# DHDH Trans-1,2-dihydrobenzene-1,2-diol dehydrogenase, Bos taurus

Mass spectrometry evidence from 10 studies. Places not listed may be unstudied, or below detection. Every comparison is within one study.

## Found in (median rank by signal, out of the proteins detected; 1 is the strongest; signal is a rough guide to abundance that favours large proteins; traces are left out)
vitreous humor  no. 230 of 1200 (1 study)
skeletal muscle  no. 410 of 940 (1 study)
longissimus thoracis muscle  no. 370 of 600 (1 study)
arcuate nucleus  no. 1100 of 4300 (1 study)
anterior pituitary  no. 1100 of 3800 (1 study)
submandibular gland  no. 1700 of 3100 (1 study)
sperm  no. 1500 of 2500 (1 study)
kidney  no. 2600 of 5200 (1 study)
testis  no. 3000 of 4400 (1 study)

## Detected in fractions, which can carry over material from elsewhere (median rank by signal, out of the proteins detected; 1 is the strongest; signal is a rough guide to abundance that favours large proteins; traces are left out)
vitreous humor, extracellular vesicles  no. 83 of 970 (1 study)

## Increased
conventional differentiation medium vs undifferentiated myoblasts in myoblast medium, in primary bovine myoblast lines derived from skeletal muscle and expanded in culture: 2-fold (n=2)